# Diap1 (Protein diaphanous homolog 1) in Mus musculus

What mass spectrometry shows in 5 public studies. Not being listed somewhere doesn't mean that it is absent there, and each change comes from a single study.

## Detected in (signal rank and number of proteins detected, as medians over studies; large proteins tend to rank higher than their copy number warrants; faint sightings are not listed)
• ML-1 cells	rank 670 of 7000 (1 study)
• plantaris muscle	rank 190 of 300 (1 study)

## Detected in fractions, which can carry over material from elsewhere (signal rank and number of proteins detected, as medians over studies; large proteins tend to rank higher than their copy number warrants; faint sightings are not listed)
• bone marrow-derived dendritic cells, phagosomes	rank 170 of 2300 (1 study)
• MH-S cells, extracellular vesicles	rank 500 of 4300 (1 study)

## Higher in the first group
• interscapular brown adipose tissue of mice; high-fat diet vs normal chow diet: 1.4× (n=4)